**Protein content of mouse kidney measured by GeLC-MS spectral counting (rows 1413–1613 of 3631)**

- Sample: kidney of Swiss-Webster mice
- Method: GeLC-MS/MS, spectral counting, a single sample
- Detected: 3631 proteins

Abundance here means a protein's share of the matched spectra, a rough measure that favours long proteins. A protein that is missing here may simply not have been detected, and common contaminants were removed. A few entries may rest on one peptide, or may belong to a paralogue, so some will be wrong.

| gene name | protein id | name | amount (%) |
| --- | --- | --- | --- |
| Parva | Q9EPC1 | Alpha-parvin | 0.015 |
| Pnpla6 | Q3TRM4 | Patatin-like phospholipase domain-containing protein 6 | 0.015 |
| Ren1 | P06281 | Renin-1 | 0.015 |
| Coq7 | P97478 | NADPH-dependent 3-demethoxyubiquinone 3-hydroxylase, mitochondrial | 0.015 |
| Prkar2a | P12367 | cAMP-dependent protein kinase type II-alpha regulatory subunit | 0.015 |
| Dpp7 | Q9ET22 | Dipeptidyl peptidase 2 | 0.015 |
| Ndufb3 | Q9CQZ6 | NADH dehydrogenase [ubiquinone] 1 beta subcomplex subunit 3 | 0.015 |
| Manba | Q8K2I4 | Beta-mannosidase | 0.015 |
| Sept9 | IPI00457611 | Septin-9 | 0.015 |
| Epb4.1l2 | IPI00110107 | 4.1G protein | 0.015 |
| Mat2b | Q99LB6 | Methionine adenosyltransferase 2 subunit beta | 0.015 |
| G6pdx | Q00612 | Glucose-6-phosphate 1-dehydrogenase X | 0.015 |
| Ccdc93 | Q7TQK5 | Coiled-coil domain-containing protein 93 | 0.015 |
| Mrps10 | Q80ZK0 | Small ribosomal subunit protein uS10m | 0.015 |
| L1cam | P11627 | Neural cell adhesion molecule L1 | 0.015 |
| Ehd3 | Q9QXY6 | EH domain-containing protein 3 | 0.015 |
| Pddc1 | IPI00224733 | Parkinson disease 7 domain-containing protein 1 | 0.015 |
| 1110020G09Rik | IPI00651954 | UPF0465 protein C5orf33 homolog | 0.015 |
| Ucp1 | P12242 | Mitochondrial brown fat uncoupling protein 1 | 0.015 |
| Txnl1 | Q8CDN6 | Thioredoxin-like protein 1 | 0.015 |
| Cab39l | Q9DB16 | Calcium-binding protein 39-like | 0.015 |
| Eif3m | Q99JX4 | Eukaryotic translation initiation factor 3 subunit M | 0.015 |
| Rab35 | Q6PHN9 | Ras-related protein Rab-35 | 0.015 |
| Hyi | Q8R1F5 | Putative hydroxypyruvate isomerase | 0.015 |
| Kif5a | P33175 | Kinesin heavy chain isoform 5A | 0.015 |
| Rpl13a | P19253 | Large ribosomal subunit protein uL13 | 0.015 |
| Cd81 | P35762 | CD81 antigen | 0.015 |
| Psmd7 | P26516 | 26S proteasome non-ATPase regulatory subunit 7 | 0.015 |
| Hnrnpa1 | P49312 | Heterogeneous nuclear ribonucleoprotein A1 | 0.015 |
| 2810055F11Rik | IPI00110091 | Probable proline racemase | 0.015 |
| Fbp2 | P70695 | Fructose-1,6-bisphosphatase isozyme 2 | 0.015 |
| Slc7a7 | Q9Z1K8 | Y+L amino acid transporter 1 | 0.015 |
| Coq4 | Q8BGB8 | Ubiquinone biosynthesis protein COQ4 homolog, mitochondrial | 0.015 |
| Atp5j2 | IPI00271986 | ATP synthase subunit f, mitochondrial | 0.015 |
| Mtdh | Q80WJ7 | Protein LYRIC | 0.015 |
| Mesdc2 | IPI00349285 | Mesoderm development candidate 2 | 0.015 |
| Tceb2 | IPI00131224 | Transcription elongation factor B polypeptide 2 | 0.015 |
| Eng | Q63961 | Endoglin | 0.015 |
| Inmt | P40936 | Indolethylamine N-methyltransferase | 0.015 |
| Etf1 | Q8BWY3 | Eukaryotic peptide chain release factor subunit 1 | 0.015 |
| Eif2s3x | Q9Z0N1 | Eukaryotic translation initiation factor 2 subunit 3, X-linked | 0.015 |
| Dera | Q91YP3 | Deoxyribose-phosphate aldolase | 0.015 |
| Atp5d | IPI00453777 | ATP synthase subunit delta, mitochondrial | 0.015 |
| Sae1 | Q9R1T2 | SUMO-activating enzyme subunit 1 | 0.015 |
| Pepd | Q11136 | Xaa-Pro dipeptidase | 0.015 |
| Sel1l | Q9Z2G6 | Protein sel-1 homolog 1 | 0.015 |
| Rpl30 | P62889 | Large ribosomal subunit protein eL30 | 0.015 |
| Agk | Q9ESW4 | Acylglycerol kinase, mitochondrial | 0.015 |
| E430025E21Rik | IPI00262980 | Strumpellin | 0.015 |
| Hars | IPI00116991 | Histidyl-tRNA synthetase, cytoplasmic | 0.015 |
| Arf5 | P84084 | ADP-ribosylation factor 5 | 0.015 |
| Txndc5 | Q91W90 | Thioredoxin domain-containing protein 5 | 0.015 |
| Wdfy1 | E9Q4P1 | WD repeat and FYVE domain-containing protein 1 | 0.015 |
| LOC100046081 | IPI00154004 | Ubiquitin thioesterase OTUB1 | 0.015 |
| G3bp1 | P97855 | Ras GTPase-activating protein-binding protein 1 | 0.015 |
| Anapc1 | P53995 | Anaphase-promoting complex subunit 1 | 0.015 |
| Poldip2 | Q91VA6 | Polymerase delta-interacting protein 2 | 0.015 |
| Unc45a | Q99KD5 | Protein unc-45 homolog A | 0.015 |
| Lpp | Q8BFW7 | Lipoma-preferred partner homolog | 0.015 |
| Hnrnph1 | O35737 | Heterogeneous nuclear ribonucleoprotein H | 0.015 |
| Hmgb1l | IPI00229570 |  | 0.014 |
| Klc4 | Q9DBS5 | Kinesin light chain 4 | 0.014 |
| Smchd1 | Q6P5D8 | Structural maintenance of chromosomes flexible hinge domain-containing protein 1 | 0.014 |
| Tmem33 | Q9CR67 | Transmembrane protein 33 | 0.014 |
| Pycrl | IPI00153234 | Pyrroline-5-carboxylate reductase 3 | 0.014 |
| Aspdh | Q9DCQ2 | Aspartate dehydrogenase domain-containing protein | 0.014 |
| Rhoa | Q9QUI0 | Transforming protein RhoA | 0.014 |
| Pafah2 | Q8VDG7 | Platelet-activating factor acetylhydrolase 2, cytoplasmic | 0.014 |
| Gaa | P70699 | Lysosomal alpha-glucosidase | 0.014 |
| Lamp2 | P17047 | Lysosome-associated membrane glycoprotein 2 | 0.014 |
| Aldh3a2 | P47740 | Aldehyde dehydrogenase family 3 member A2 | 0.014 |
| Spnb1 | IPI00131376 | spectrin beta 1 | 0.014 |
| Epcam | Q99JW5 | Epithelial cell adhesion molecule | 0.014 |
| Ubr2 | Q6WKZ8 | E3 ubiquitin-protein ligase UBR2 | 0.014 |
| Gm10191 | IPI00123007 | 60S ribosomal protein L31 | 0.014 |
| Reep5 | Q60870 | Receptor expression-enhancing protein 5 | 0.014 |
| Lims1 | Q99JW4 | LIM and senescent cell antigen-like-containing domain protein 1 | 0.014 |
| Caprin1 | Q60865 | Caprin-1 | 0.014 |
| Sod3 | O09164 | Extracellular superoxide dismutase [Cu-Zn] | 0.014 |
| Isyna1 | Q9JHU9 | Inositol-3-phosphate synthase 1 | 0.014 |
| Clpx | Q9JHS4 | ATP-dependent clpX-like chaperone, mitochondrial | 0.014 |
| Sh3bgrl | Q9JJU8 | Adapter Sh3bgrl | 0.014 |
| Guk1 | Q64520 | Guanylate kinase | 0.014 |
| D16H22S680E | IPI00108937 | Ser/Thr-rich protein T10 in DGCR region | 0.014 |
| IPI00108454 | IPI00108454 | 29 kDa protein | 0.014 |
| Ndufs4 | Q9CXZ1 | NADH dehydrogenase [ubiquinone] iron-sulfur protein 4, mitochondrial | 0.014 |
| Eefsec | Q9JHW4 | Selenocysteine-specific elongation factor | 0.014 |
| Dhx9 | O70133 | ATP-dependent RNA helicase A | 0.014 |
| Dock9 | Q8BIK4 | Dedicator of cytokinesis protein 9 | 0.014 |
| Cul5 | Q9D5V5 | Cullin-5 | 0.014 |
| Snx4 | Q91YJ2 | Sorting nexin-4 | 0.014 |
| Commd9 | Q8K2Q0 | COMM domain-containing protein 9 | 0.014 |
| Nudt2 | P56380 | Bis(5'-nucleosyl)-tetraphosphatase [asymmetrical] | 0.014 |
| Hnrnpd | Q60668 | Heterogeneous nuclear ribonucleoprotein D0 | 0.014 |
| Srprb | P47758 | Signal recognition particle receptor subunit beta | 0.014 |
| Gm9769 | IPI00127989 | Prostaglandin E synthase 3 | 0.014 |
| Dnajb11 | Q99KV1 | DnaJ homolog subfamily B member 11 | 0.014 |
| Dhodh | O35435 | Dihydroorotate dehydrogenase (quinone), mitochondrial | 0.014 |
| Pdcd6 | P12815 | Programmed cell death protein 6 | 0.014 |
| Mrpl37 | Q921S7 | Large ribosomal subunit protein mL37 | 0.014 |
| Gpm6a | P35802 | Neuronal membrane glycoprotein M6-a | 0.014 |
| Ppp1r7 | Q3UM45 | Protein phosphatase 1 regulatory subunit 7 | 0.014 |
| Fubp1 | Q91WJ8 | Far upstream element-binding protein 1 | 0.014 |
| Gk2 | Q9WU65 | Glycerol kinase 2 | 0.014 |
| Ostf1 | Q62422 | Osteoclast-stimulating factor 1 | 0.014 |
| Mrpl46 | Q9EQI8 | Large ribosomal subunit protein mL46 | 0.014 |
| BC057079 | IPI00420906 | Uncharacterized protein KIAA1797 | 0.014 |
| Rps23 | P62267 | Small ribosomal subunit protein uS12 | 0.014 |
| Ap2s1 | P62743 | AP-2 complex subunit sigma | 0.014 |
| Ppcs | Q8VDG5 | Phosphopantothenate--cysteine ligase | 0.014 |
| Slco1a6 | Q99J94 | Solute carrier organic anion transporter family member 1A6 | 0.014 |
| Bcl2l13 | P59017 | Bcl-2-like protein 13 | 0.014 |
| Thnsl2 | Q80W22 | Threonine synthase-like 2 | 0.014 |
| Kl | O35082 | Klotho | 0.014 |
| Man2b1 | O09159 | Lysosomal alpha-mannosidase | 0.014 |
| Amn | Q99JB7 | Protein amnionless | 0.014 |
| Aimp1 | P31230 | Aminoacyl tRNA synthase complex-interacting multifunctional protein 1 | 0.014 |
| 0610012H03Rik | IPI00121137 | hypothetical protein LOC74088 isoform 1 | 0.014 |
| Cml4 | IPI00121180 | Probable N-acetyltransferase CML4 | 0.014 |
| Spryd4 | Q91WK1 | SPRY domain-containing protein 4 | 0.014 |
| Coro1c | Q9WUM4 | Coronin-1C | 0.014 |
| Tmed4 | Q8R1V4 | Transmembrane emp24 domain-containing protein 4 | 0.014 |
| Ush1c | Q9ES64 | Harmonin | 0.014 |
| Acsf3 | Q3URE1 | Malonate--CoA ligase ACSF3, mitochondrial | 0.014 |
| Rtn3 | Q9ES97 | Reticulon-3 | 0.014 |
| G6pc | IPI00119645 | Glucose-6-phosphatase | 0.014 |
| Arhgap5 | P97393 | Rho GTPase-activating protein 5 | 0.013 |
| Nptn | P97300 | Neuroplastin | 0.013 |
| Acot2 | Q9QYR9 | Acyl-coenzyme A thioesterase 2, mitochondrial | 0.013 |
| Asah1 | Q9WV54 | Acid ceramidase | 0.013 |
| Nsbp1 | IPI00311626 | Nucleosome-binding protein 1 | 0.013 |
| Ccdc44 | IPI00137601 | Coiled-coil domain-containing protein 44 | 0.013 |
| Stard10 | Q9JMD3 | START domain-containing protein 10 | 0.013 |
| Serpinb9 | IPI00115682 | serine (or cysteine) proteinase inhibitor, clade B, member 9 | 0.013 |
| Mrpl11 | Q9CQF0 | Large ribosomal subunit protein uL11m | 0.013 |
| A230051G13Rik | IPI00228106 | Putative transferase C1orf69 homolog, mitochondrial | 0.013 |
| IPI00329998 | IPI00329998 | 11 kDa protein | 0.013 |
| Tnxb | IPI00130794 | Tenascin X | 0.013 |
| Dmxl2 | Q8BPN8 | DmX-like protein 2 | 0.013 |
| Rnaset2a | C0HKG5 | Ribonuclease T2-A | 0.013 |
| Ctsl | P06797 | Procathepsin L | 0.013 |
| 5033411D12Rik | IPI00154015 | CaiB/baiF CoA-transferase family protein C7orf10 homolog | 0.013 |
| Commd3 | Q63829 | COMM domain-containing protein 3 | 0.013 |
| Nagk | Q9QZ08 | N-acetyl-D-glucosamine kinase | 0.013 |
| Trrap | Q80YV3 | Transformation/transcription domain-associated protein | 0.013 |
| Gm5900 | IPI00133047 | Mitogen-activated protein kinase scaffold protein 1 | 0.013 |
| Armc1 | Q9D7A8 | Armadillo repeat-containing protein 1 | 0.013 |
| Plvap | Q91VC4 | Plasmalemma vesicle-associated protein | 0.013 |
| Fam151a | Q8QZW3 | Protein FAM151A | 0.013 |
| Ppl | Q9R269 | Periplakin | 0.013 |
| 2610507B11Rik | IPI00224519 | UPF0378 protein KIAA0100 | 0.013 |
| Smpdl3a | P70158 | Cyclic GMP-AMP phosphodiesterase SMPDL3A | 0.013 |
| Arl6 | O88848 | ADP-ribosylation factor-like protein 6 | 0.013 |
| Itfg3 | IPI00410796 | Protein ITFG3 | 0.013 |
| Palm | Q9Z0P4 | Paralemmin-1 | 0.013 |
| Nt5e | Q61503 | 5'-nucleotidase | 0.013 |
| Agtrap | Q9WVK0 | Type-1 angiotensin II receptor-associated protein | 0.013 |
| C4b | P01029 | Complement C4-B | 0.013 |
| Ermp1 | Q3UVK0 | Endoplasmic reticulum metallopeptidase 1 | 0.013 |
| Spnb3 | IPI00134344 | Putative uncharacterized protein | 0.013 |
| Apoo | Q9DCZ4 | MICOS complex subunit Mic26 | 0.013 |
| Hmox2 | O70252 | Heme oxygenase 2 | 0.013 |
| Cdc37 | Q61081 | Hsp90 co-chaperone Cdc37 | 0.013 |
| Nt5c3 | IPI00187512 | Cytosolic 5'-nucleotidase 3 | 0.013 |
| Mtx1 | P47802 | Metaxin-1 | 0.013 |
| Pafah1b2 | Q61206 | Platelet-activating factor acetylhydrolase IB subunit alpha2 | 0.013 |
| Uchl4 | P58321 | Ubiquitin carboxyl-terminal hydrolase isozyme L4 | 0.013 |
| Eps15 | P42567 | Epidermal growth factor receptor substrate 15 | 0.013 |
| Ube4b | Q9ES00 | Ubiquitin conjugation factor E4 B | 0.013 |
| Gm8129 | IPI00138302 | similar to ribosomal protein L38 | 0.013 |
| Atl3 | Q91YH5 | Atlastin-3 | 0.013 |
| Impa1 | O55023 | Inositol monophosphatase 1 | 0.013 |
| Cds2 | Q99L43 | Phosphatidate cytidylyltransferase 2 | 0.013 |
| Api5 | O35841 | Apoptosis inhibitor 5 | 0.013 |
| Pitpnb | P53811 | Phosphatidylinositol transfer protein beta isoform | 0.013 |
| Mapre2 | Q8R001 | Microtubule-associated protein RP/EB family member 2 | 0.013 |
| Rps24 | P62849 | Small ribosomal subunit protein eS24 | 0.013 |
| Mtpn | P62774 | Myotrophin | 0.013 |
| Rpl10a | P53026 | Large ribosomal subunit protein uL1 | 0.013 |
| Ube3a | O08759 | Ubiquitin-protein ligase E3A | 0.013 |
| Ddah2 | Q99LD8 | Putative hydrolase DDAH2 | 0.013 |
| Pmpcb | Q9CXT8 | Mitochondrial-processing peptidase subunit beta | 0.013 |
| Gnai3 | Q9DC51 | Guanine nucleotide-binding protein G(i) subunit alpha-3 | 0.013 |
| Ndufa2 | Q9CQ75 | NADH dehydrogenase [ubiquinone] 1 alpha subcomplex subunit 2 | 0.013 |
| Stat3 | P42227 | Signal transducer and activator of transcription 3 | 0.013 |
| LOC100045958 | IPI00118447 | Transcriptional activator protein Pur-alpha | 0.013 |
| Rps6ka1 | P18653 | Ribosomal protein S6 kinase alpha-1 | 0.013 |
| Rab3b | Q9CZT8 | Ras-related protein Rab-3B | 0.013 |
| Prps1 | Q9D7G0 | Ribose-phosphate pyrophosphokinase 1 | 0.013 |
| Cst3 | P21460 | Cystatin-C | 0.013 |
| Gna13 | P27601 | Guanine nucleotide-binding protein subunit alpha-13 | 0.013 |
| Sars | IPI00225307 | Seryl-aminoacyl-tRNA synthetase, isoform CRA_b | 0.013 |
| Drg2 | Q9QXB9 | Developmentally-regulated GTP-binding protein 2 | 0.013 |
| H2afx | IPI00230264 | Histone H2A.x | 0.013 |
| Purb | O35295 | Transcriptional regulator protein Pur-beta | 0.013 |
| Crkl | P47941 | Crk-like protein | 0.013 |
| Ptpn23 | Q6PB44 | Tyrosine-protein phosphatase non-receptor type 23 | 0.013 |
| Stoml2 | Q99JB2 | Stomatin-like protein 2, mitochondrial | 0.013 |
| Hnrnpl | Q8R081 | Heterogeneous nuclear ribonucleoprotein L | 0.013 |
| Phpt1 | Q9DAK9 | 14 kDa phosphohistidine phosphatase | 0.013 |
| Nipsnap3a | IPI00132444 | Protein NipSnap homolog 3A | 0.013 |